## cyp51 Lanosterol 14-alpha demethylase in Danio rerio [Q1JPY5]

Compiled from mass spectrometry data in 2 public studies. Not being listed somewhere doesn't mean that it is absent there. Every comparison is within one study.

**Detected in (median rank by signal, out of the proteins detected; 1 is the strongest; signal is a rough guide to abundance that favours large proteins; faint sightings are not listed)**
  PAC2 cells	no. 540 of 6400 (1 study)
  liver	no. 2200 of 5200 (1 study)

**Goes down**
  zebrafish PAC2 embryonic cell line cultured cells; day 28 (late stationary phase) vs day 4 (early exponential phase): 4.2-fold (n=3)
  zebrafish PAC2 embryonic cell line cultured cells; day 18 (early stationary phase) vs day 7 (mid-exponential phase): 4.3-fold (n=3)